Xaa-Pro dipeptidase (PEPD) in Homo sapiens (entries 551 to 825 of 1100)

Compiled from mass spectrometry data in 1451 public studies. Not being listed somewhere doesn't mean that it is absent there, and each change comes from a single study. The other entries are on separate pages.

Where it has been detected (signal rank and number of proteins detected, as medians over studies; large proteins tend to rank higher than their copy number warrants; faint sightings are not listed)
  786-O cells	no. 950 of 1900 (2 studies, 820 to 1100)
  RKO cells	no. 1600 of 5100 (8 studies, middle half 1300 to 1900)
  prostate cancer organoids	no. 1800 of 7100 (1 study)
  LM3 cells	no. 1600 of 5300 (1 study)
  blood	no. 1000 of 2200 (2 studies, 280 to 1800)
  myoblasts	no. 1100 of 2700 (2 studies, 900 to 1400)
  Purkinje cells	no. 1300 of 3400 (1 study)
  keratinocytes	no. 1400 of 3900 (4 studies, 910 to 2000)
  A431 cells	no. 1700 of 6200 (4 studies, 1300 to 2400)
  SUM159PT cells	no. 1700 of 5600 (5 studies, 1200 to 2400)
  pancreatic cancer cells	no. 1900 of 7000 (2 studies, 1700 to 2000)
  AC16 cells (Homo sapiens with Severe acute respiratory syndrome coronavirus 2)	no. 1500 of 4400 (1 study)
  placenta	no. 1000 of 2100 (2 studies, 840 to 1200)
  Caki-1 cells	no. 1200 of 2800 (2 studies, 1100 to 1200)
  colon	no. 1500 of 4400 (7 studies, 620 to 1900)
  left atrium	no. 1600 of 5300 (1 study)
  ML-2 cells	no. 1700 of 5800 (1 study)
  SUP-T1 cells	no. 1200 of 3100 (1 study)
  AML blasts	no. 1700 of 5800 (2 studies, 1500 to 1900)
  Jurkat cells	no. 1800 of 6500 (15 studies, middle half 1300 to 2500)
  RPE1 cells	no. 1200 of 3000 (3 studies, 1200 to 1900)
  occipital cortex	no. 1400 of 3800 (1 study)
  urinary bladder	no. 1500 of 4600 (1 study)
  pancreatic tumor stroma	no. 990 of 1900 (1 study)
  THP-1 cells	no. 1600 of 4800 (15 studies, middle half 1200 to 2000)
  memory T cells	no. 1700 of 5500 (1 study)
  KBM-7 cells	no. 2000 of 7500 (1 study)
  iPS cells	no. 1300 of 3400 (5 studies, 630 to 1400)
  U1 cells (Homo sapiens with Human immunodeficiency virus 1)	no. 1800 of 6400 (1 study)
  skeletal muscle fibers	no. 1000 of 2000 (5 studies, 740 to 1900)
  SK-N-BE(2) cells	no. 1900 of 6600 (2 studies, 1800 to 1900)
  nasal epithelium ALI culture	no. 1500 of 4300 (1 study)
  pancreatic β-like cell spheroids	no. 1100 of 2400 (1 study)
  C-33 A cells	no. 850 of 1400 (1 study)
  cerebrospinal fluid	no. 880 of 1400 (2 studies, 790 to 960)
  bone marrow leukemic blasts	no. 1100 of 2200 (1 study)
  cortical organoids	no. 1600 of 4900 (4 studies, 1200 to 2500)
  OE33 cells	no. 1600 of 4600 (2 studies, 1400 to 1800)
  midbrain organoids	no. 1500 of 4400 (2 studies, 1300 to 1800)
  HPAC cells	no. 1100 of 2400 (3 studies, 530 to 1400)
  SW480 and SW620 cells	no. 1400 of 3700 (1 study)
  activated CD4+ T cells	no. 1400 of 3400 (1 study)
  meninges	no. 1200 of 2800 (2 studies, 950 to 1500)
  nasal epithelium ALI culture (Homo sapiens with Severe acute respiratory syndrome coronavirus 2)	no. 1500 of 4300 (1 study)
  dorsolateral prefrontal cortex	no. 1200 of 2800 (1 study)
  NBL-S cells	no. 1500 of 3900 (1 study)
  exocrine pancreas parenchyma	no. 1200 of 2500 (1 study)
  CD34+ bone marrow cells	no. 1500 of 4100 (1 study)
  Kasumi-1 cells	no. 1600 of 4500 (3 studies, 700 to 2200)
  22Rv1 cells	no. 1700 of 5100 (8 studies, middle half 1500 to 2500)
  KM12 cells	no. 1800 of 5500 (2 studies, 1500 to 2000)
  trophoblast stem cells	no. 1700 of 5200 (2 studies, 1400 to 2000)
  mesangial cells	no. 2000 of 6800 (1 study)
  skeletal muscle	no. 1200 of 2400 (13 studies, middle half 1000 to 1300)
  Hs 766T cells	no. 1200 of 2400 (2 studies, 1100 to 1200)
  Huh7 xenograft tumor (Homo sapiens with Mus musculus)	no. 1600 of 4400 (1 study)
  melanoma tumor	no. 1200 of 2700 (1 study)
  NCI-H929 cells	no. 2200 of 8500 (1 study)
  iPSC-derived neuronal cells	no. 2100 of 7600 (1 study)
  bronchial epithelial cells (Homo sapiens with Severe acute respiratory syndrome-related coronavirus)	no. 1800 of 5400 (1 study)
  pancreatic ductal adenocarcinoma cells	no. 910 of 1400 (1 study)
  adipose-derived stem cells	no. 1300 of 3100 (1 study)
  SU.86.86 cells	no. 2200 of 7900 (1 study)
  gastric cancer cell lines	no. 2100 of 7500 (1 study)
  MOLT-4 cells	no. 1800 of 5600 (2 studies, 1100 to 2600)
  LNCaP cells	no. 1900 of 6100 (6 studies, 1000 to 2700)
  CHME3 cells	no. 1500 of 3800 (1 study)
  kidney organoids	no. 1500 of 3800 (2 studies, 1300 to 1700)
  pheochromocytoma cells	no. 1500 of 3600 (1 study)
  honeycomb cyst airway	no. 1400 of 3500 (1 study)
  gingival crevicular fluid (Homo sapiens with microbial community)	no. 1200 of 2500 (1 study)
  cortical neurons	no. 1100 of 2200 (1 study)
  left ventricle	no. 1700 of 5000 (5 studies, 1400 to 1900)
  MKN cells	no. 1200 of 2200 (1 study)
  blood platelets	no. 1100 of 1900 (3 studies, 970 to 1300)
  epidermis	no. 1100 of 2100 (4 studies, 340 to 1300)
  RC-K8 cells	no. 2200 of 7800 (1 study)
  OPM-2 cells	no. 2200 of 8100 (1 study)
  mobilized peripheral blood CD34+ cells	no. 2200 of 8300 (1 study)
  K029A cells	no. 2000 of 6600 (1 study)
  HCT116 cells	no. 1800 of 5400 (31 studies, middle half 1300 to 2100)
  MDA-MB-231-LM2 cells	no. 1900 of 5600 (1 study)
  ERα-CALUX cells	no. 1700 of 4700 (1 study)
  EBC-1 cells	no. 2100 of 7100 (1 study)
  bone marrow stromal stem cells	no. 1500 of 3700 (1 study)
  SK-N-BE(2) cells (Homo sapiens with Human alphaherpesvirus 3)	no. 1900 of 5600 (1 study)
  RPMI-8226 cells	no. 2000 of 6200 (2 studies, 1800 to 2100)
  brainstem organoids	no. 1400 of 3000 (1 study)
  naive T cells	no. 1800 of 5400 (1 study)
  NALM-6 cells	no. 2300 of 8100 (1 study)
  SK-OV-3 cells	no. 1700 of 4400 (4 studies, 910 to 1900)
  CD8+ CAR-T cells	no. 2000 of 6400 (1 study)
  RERF-LC-KJ cells	no. 1400 of 3300 (1 study)
  alveoli	no. 950 of 1400 (1 study)
  bronchial epithelial cells	no. 1700 of 4600 (2 studies)
  BJ fibroblasts	no. 1300 of 2500 (1 study)
  tonsil	no. 1500 of 3600 (2 studies, 1400 to 1600)
  myocardium	no. 1400 of 2800 (1 study)
  Hs 578T cells	no. 1900 of 5600 (2 studies, 1800 to 2100)
  SNU-387 cells	no. 2000 of 6300 (2 studies, 1200 to 2900)
  HBEC3-KT cells	no. 1700 of 4600 (1 study)
  sperm	no. 1800 of 5000 (4 studies, 970 to 3000)
  CD8+ T cells	no. 1300 of 2600 (3 studies, 1100 to 1700)
  ACH-3P cells	no. 1300 of 2600 (1 study)
  epithelium overlying fibroblastic foci	no. 1300 of 2500 (1 study)
  iPSC-derived cardiomyocytes	no. 2000 of 6000 (7 studies, 1000 to 2200)
  glioma stem cells	no. 2400 of 8500 (2 studies, 2300 to 2400)
  triple-negative breast cancer cells	no. 1200 of 2300 (1 study)
  A375R cells	no. 1900 of 5600 (1 study)
  OCI-Ly1 cells	no. 2300 of 7900 (1 study)
  NUGC cells	no. 1200 of 2200 (1 study)
  PL45 cells	no. 1300 of 2500 (1 study)
  teratoma	no. 1500 of 3400 (1 study)
  iPSC-derived astrocytes	no. 2200 of 6800 (4 studies, 770 to 3700)
  CFPAC-1 cells	no. 1200 of 2200 (2 studies, 1000 to 1400)
  Huh7 cells (Homo sapiens with MERS coronavirus)	no. 2200 of 6900 (1 study)
  appendix	no. 1200 of 2000 (1 study)
  A1847 cells	no. 1800 of 4400 (1 study)
  right atrium	no. 1900 of 5200 (2 studies, 1700 to 2200)
  temporal lobe	no. 1600 of 3800 (1 study)
  KCNR cells	no. 2500 of 8700 (1 study)
  bronchial epithelial cells (Homo sapiens with Severe acute respiratory syndrome coronavirus 2)	no. 2000 of 5400 (1 study)
  lymphoma cell lines	no. 2600 of 9100 (1 study)
  NCI-H1650 cells	no. 1600 of 3300 (1 study)
  motor cortex	no. 1500 of 3000 (1 study)
  SD-1 cells	no. 2000 of 5700 (1 study)
  BxPC-3 cells	no. 1300 of 2400 (1 study)
  HPAF-II cells	no. 1400 of 2700 (3 studies, 1000 to 1600)
  CHLA-266 cells	no. 1400 of 2700 (1 study)
  prostate	no. 1400 of 2500 (3 studies, 1000 to 1400)
  WI-38 cells	no. 1400 of 2500 (1 study)
  CD34+ hematopoietic stem/progenitor cells	no. 2300 of 7000 (1 study)
  T47D cells	no. 1900 of 4800 (7 studies, 740 to 3400)
  OV81.2 cells	no. 2300 of 7200 (1 study)
  VM-Cub-1 cells	no. 1300 of 2400 (1 study)
  SUIT-2 cells	no. 1300 of 2300 (2 studies, 1100 to 1500)
  vertebra bone marrow	no. 2000 of 5400 (1 study)
  PLB-985 cells	no. 2100 of 5900 (1 study)
  ABC-1 cells	no. 1600 of 3300 (1 study)
  cardiac microtissue	no. 1600 of 3300 (1 study)
  glioblastoma stem cells	no. 1600 of 3400 (1 study)
  MCF10A cells	no. 2200 of 6300 (7 studies, 1200 to 3700)
  GAMG cells	no. 2300 of 7000 (2 studies)
  premotor cortex	no. 1700 of 3700 (1 study)
  SCC61 cells	no. 1600 of 3300 (1 study)
  medulla oblongata	no. 1500 of 2900 (1 study)
  CD4+ CAR-T cells	no. 2000 of 5100 (1 study)
  retinal pigment epithelium	no. 2400 of 7100 (1 study)
  H1944 cells	no. 1500 of 2700 (1 study)
  stem cell-derived cerebral organoids	no. 2100 of 5600 (1 study)
  HFFF-TERT fibroblasts (Homo sapiens with human cytomegalovirus)	no. 2100 of 5800 (1 study)
  urothelial tumor cells	no. 1700 of 3700 (1 study)
  lymph node	no. 1300 of 2000 (1 study)
  urothelial tumoroids	no. 1800 of 3800 (1 study)
  oral squamous cell carcinoma tissue	no. 1200 of 1700 (1 study)
  CD8+ T cell clones	no. 1500 of 2800 (1 study)
  Capan-2 cells	no. 1400 of 2400 (3 studies, 640 to 1400)
  renal proximal tubular epithelial cells	no. 2500 of 7500 (1 study)
  HCT-15 cells	no. 2200 of 5900 (2 studies, 1300 to 3000)
  heart	no. 1900 of 4200 (3 studies, 1300 to 3100)
  LNCaP AI cells	no. 2400 of 6700 (1 study)
  metastatic tumor	no. 1300 of 2100 (1 study)
  Huh7 cells (Homo sapiens with Poliovirus)	no. 1200 of 1800 (1 study)
  DKFZ-BT40 cells	no. 2200 of 5600 (1 study)
  iPSC-derived neural cells	no. 2600 of 8300 (1 study)
  peripheral blood leukocytes	no. 1800 of 4100 (1 study)
  1BR3-hTERT cells	no. 2500 of 7400 (1 study)
  iPSC-derived podocytes	no. 1700 of 3400 (1 study)
  JSQ-3 cells	no. 1700 of 3300 (1 study)
  renal proximal tubular epithelial cells (Homo sapiens with BK polyomavirus)	no. 2500 of 7500 (1 study)
  JeKo-1 cells	no. 2200 of 5500 (1 study)
  VCaP cells	no. 2300 of 6300 (2 studies, 2200 to 2400)
  Huh7 cells (Homo sapiens with Zika virus)	no. 1200 of 1800 (1 study)
  MCF-7 cells	no. 2000 of 4600 (27 studies, middle half 1500 to 2400)
  testis	no. 2200 of 5700 (1 study)
  pancreatic tumor epithelium	no. 1700 of 3200 (1 study)
  HLE-B3 cells	no. 2000 of 4600 (1 study)
  parietal cortex	no. 1800 of 3700 (1 study)
  THP-1 macrophages (Homo sapiens with Vaccinia virus)	no. 2500 of 7200 (1 study)
  anus	no. 1500 of 2600 (1 study)
  colorectal adenoma	no. 2100 of 5200 (2 studies, 1900 to 2400)
  HL-60 cells	no. 2200 of 5500 (4 studies, 950 to 3300)
  glioblastoma tumor	no. 1700 of 3100 (1 study)
  trophectoderm stem cells	no. 1600 of 3000 (1 study)
  interventricular septum	no. 2200 of 5400 (1 study)
  low-grade serous ovarian cancer cells	no. 1800 of 3400 (1 study)
  SU-DIPGXIII cells	no. 1600 of 2600 (1 study)
  H441 cells	no. 2700 of 7700 (2 studies)
  valve interstitial cells	no. 2700 of 7600 (1 study)
  DKFZ-BT66 cells	no. 2300 of 5700 (1 study)
  K562 cells	no. 2400 of 6200 (20 studies, middle half 1800 to 2900)
  small airway	no. 1600 of 2600 (1 study)
  cytotrophoblast progenitor cells	no. 1700 of 2900 (1 study)
  HPDE cells	no. 1600 of 2500 (1 study)
  H9 embryonic stem cells	no. 2100 of 4600 (1 study)
  neural stem cell spheroids	no. 1600 of 2600 (1 study)
  frontal lobe	no. 1700 of 3000 (1 study)
  KM12C cells	no. 2600 of 6800 (1 study)
  Burkitt lymphoma tumor	no. 2200 of 4900 (1 study)
  blood neutrophils	no. 2000 of 4000 (6 studies, 880 to 2500)
  epidermis of skin equivalent	no. 1900 of 3700 (1 study)
  NCI-H1568 cells	no. 2700 of 7200 (1 study)
  left atrial appendage	no. 1500 of 2200 (1 study)
  NCI-H23 cells	no. 2300 of 5400 (2 studies, 540 to 4100)
  OCI-AML3 cells	no. 2100 of 4300 (3 studies, 1800 to 2200)
  cardiac organoids	no. 2300 of 5200 (2 studies, 2200 to 2400)
  iPSC-derived cardioids	no. 2200 of 4600 (1 study)
  Ewing sarcoma xenograft tumors (Homo sapiens with Mus musculus)	no. 2400 of 5600 (1 study)
  THP-1 cells (Homo sapiens with Mycobacterium marinum)	no. 1800 of 3100 (1 study)
  HMC3 cells	no. 2900 of 8100 (2 studies, 2000 to 3700)
  iPSC-derived midbrain progenitor cells	no. 2600 of 6700 (1 study)
  C-28/I2 cells	no. 2000 of 3800 (1 study)
  cortical plate	no. 1700 of 2600 (1 study)
  urothelial cells	no. 2900 of 7500 (1 study)
  diffuse intrinsic pontine glioma cells	no. 1700 of 2600 (1 study)
  muscle-tendon tissue	no. 1800 of 3000 (1 study)
  ventricular zone	no. 1700 of 2600 (1 study)
  astrocytes (Homo sapiens with Severe acute respiratory syndrome coronavirus 2)	no. 2500 of 5600 (1 study)
  urothelial cells (Homo sapiens with BK polyomavirus)	no. 3000 of 7500 (1 study)
  iPSC-derived cardiac cells	no. 2800 of 6800 (1 study)
  NB4 cells	no. 2400 of 4900 (2 studies, 2100 to 2700)
  HFF cells infected with parasites (Toxoplasma gondii with Homo sapiens)	no. 2200 of 4000 (1 study)
  SK-BR-3 cells	no. 2300 of 4400 (2 studies, 2100 to 2600)
  induced hepatocytes	no. 2700 of 5900 (1 study)
  451Lu cells	no. 2200 of 4000 (1 study)
  neutrophils	no. 1900 of 3000 (3 studies, 1600 to 2100)
  proximal tubular epithelial cells	no. 2800 of 6400 (1 study)
  fibroblasts (Homo sapiens with Human betaherpesvirus 5)	no. 3000 of 6900 (1 study)
  MelJuSo cells	no. 2600 of 5000 (2 studies, 2200 to 2900)
  cholangiocytes	no. 3100 of 7500 (1 study)
  stem cell-derived cardiomyocyte aggregates	no. 2300 of 4000 (1 study)
  Mast97 cells	no. 3400 of 8700 (1 study)
  KYSE-270 cells	no. 3400 of 8300 (1 study)
  germinal vesicle oocytes	no. 2900 of 6000 (1 study)
  prostate tumor orthograft (Homo sapiens with Mus musculus)	no. 2000 of 3000 (1 study)
  craniopharyngioma	no. 2200 of 3600 (1 study)
  low-density neutrophils	no. 2100 of 3200 (1 study)
  mitral valve	no. 2000 of 3000 (1 study)
  Ramos cells	no. 2500 of 4500 (3 studies, 1200 to 3900)
  THP-1 cells (Homo sapiens with Semliki Forest virus)	no. 2600 of 4900 (1 study)
  OCI-AML2 cells	no. 2800 of 5200 (2 studies, 2600 to 2900)
  astrocytes (Homo sapiens with Human immunodeficiency virus 1 with Severe acute respiratory syndrome coronavirus 2)	no. 2900 of 5600 (1 study)
  temporal cortex	no. 2700 of 4800 (2 studies, 2500 to 2900)
  sensorimotor cortex	no. 2200 of 3200 (1 study)
  middle temporal gyrus	no. 2200 of 3200 (1 study)
  HK-2 cells	no. 2700 of 4600 (2 studies, 2300 to 3000)
  QH cells	no. 2400 of 3500 (1 study)
  Ishikawa cells	no. 3000 of 5400 (2 studies, 2000 to 4000)
  Expi293F cells	no. 2400 of 3400 (1 study)
  LP-1 cells	no. 3700 of 8100 (1 study)
  SEM cells	no. 3700 of 8100 (1 study)
  trophectoderm-like cells	no. 3900 of 8600 (1 study)
  transplanted colon organoids	no. 2900 of 4700 (1 study)
  MCF7 and T47D cells	no. 3600 of 7400 (1 study)
  hTERT RPE-1 cells	no. 3600 of 7100 (3 studies, 1300 to 4100)
  MAST109 cells	no. 4100 of 8700 (1 study)
  right atrial appendage	no. 2700 of 3900 (1 study)
  LM2 cells	no. 3800 of 7400 (1 study)
  AML cells	no. 3600 of 5800 (4 studies, 2200 to 4600)
  PEO1 cells	no. 4000 of 6300 (1 study)
  OV231 cells	no. 4300 of 7200 (1 study)
  cultured breast cell line	no. 4300 of 6900 (1 study)
  HaCaT cells (Homo sapiens with Human alphaherpesvirus 1)	no. 4000 of 5800 (1 study)
  D283 Med cells	no. 5200 of 9600 (1 study)
  T-ALL cells	no. 4600 of 7500 (1 study)

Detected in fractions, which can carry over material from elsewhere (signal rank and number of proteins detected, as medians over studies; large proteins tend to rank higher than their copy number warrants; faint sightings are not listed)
  LS1034 cells, culture medium	no. 180 of 5700 (1 study)
  primary NK cells, extracellular vesicles	no. 130 of 1700 (1 study)
  angular gyrus, sarkosyl-insoluble fraction	no. 230 of 4000 (1 study)
  endometrial stromal cells, culture medium	no. 92 of 620 (1 study)
  DiFi cells, supermeres	no. 150 of 1100 (2 studies, 83 to 220)
  MRC-5 cells, extracellular vesicles	no. 140 of 830 (1 study)
  foreskin fibroblasts, cytoplasm	no. 370 of 5900 (1 study)
  Caco-2 cells, culture medium	no. 230 of 2100 (2 studies, 210 to 240)
  MHCCLM3 cells, extracellular vesicles	no. 190 of 1500 (1 study)
  fibroblasts, cytosol (Homo sapiens with Murine respirovirus)	no. 390 of 5900 (1 study)